Ahy_B04g070188 (Bet v I/Major latex protein domain-containing protein) in Arachis hypogaea

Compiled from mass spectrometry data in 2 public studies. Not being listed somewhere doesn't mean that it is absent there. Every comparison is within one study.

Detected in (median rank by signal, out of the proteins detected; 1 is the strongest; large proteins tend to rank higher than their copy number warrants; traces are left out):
  seed	no. 30 of 3100 (1 study)
  gynophore	no. 44 of 5700 (1 study)

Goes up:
  gynophores (pegs) of field-grown peanut cultivar Huayu 25; underground pegs (5 days in soil) vs aerial pegs: 2× (n=3)